Phosphatidylcholine and sphingomyelin species in mouse C2C12 myoblasts (bulk lipid extracts)

C2C12 is a mouse skeletal muscle myoblast line. Here the cells were grown in high-glucose DMEM with fetal calf serum and given BSA-containing medium with ethanol vehicle overnight, then extracted in bulk. Lipids were measured by shotgun mass spectrometry using a precursor ion scan for the phosphocholine head group (m/z 184), which detects phosphatidylcholines (PC) and sphingomyelins (SM). Species are named by total chain carbons and double bonds, so individual fatty acyl chains are not resolved.

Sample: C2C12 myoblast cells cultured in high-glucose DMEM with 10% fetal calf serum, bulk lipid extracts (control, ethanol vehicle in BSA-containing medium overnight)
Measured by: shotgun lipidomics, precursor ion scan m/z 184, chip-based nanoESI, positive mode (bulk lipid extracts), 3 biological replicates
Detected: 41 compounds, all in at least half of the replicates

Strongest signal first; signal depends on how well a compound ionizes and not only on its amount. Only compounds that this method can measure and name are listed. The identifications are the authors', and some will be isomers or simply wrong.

compound,found_in
PC 34:1,3/3
PC 32:1,3/3
PC 36:2,3/3
PC 34:2,3/3
PC 33:1,3/3
PC 32:0,3/3
PC 36:1,3/3
SM 34:1;O2,3/3
PC 36:3,3/3
PC O-36:2,3/3
PC 38:4,3/3
PC 38:5,3/3
PC 38:3,3/3
PC O-36:1,3/3
SM 42:2;2O,3/3
PC O-36:3,3/3
PC 30:1,3/3
PC O-38:4,3/3
PC 38:2,3/3
PC 40:6,3/3
PC O-40:7,3/3
PC O-38:6,3/3
PC O-36:4,3/3
PC O-38:2,3/3
SM 34:2;O2,3/3
PC O-40:6,3/3
PC O-38:1,3/3
PC O-40:8,3/3
PC O-38:3,3/3
PC 40:5,3/3
SM 42:1;2O,3/3
PC O-36:5,3/3
PC O-40:2,3/3
PC 34:4,3/3
PC 40:2,3/3
PC O-40:4,3/3
PC 36:0,2/3
PC 40:4,3/3
PC 28:0,3/3
PC 40:3,3/3
PC O-40:3,2/3

PC 34:1 is the most abundant species, followed by PC 32:1, PC 36:2 and PC 34:2, and SM 34:1;O2 is the main sphingomyelin. Because only sum compositions are measured at unit mass, odd-chain species such as PC 33:1 share a nominal mass with ether species (PC O-34:1) and may not be cleanly separated.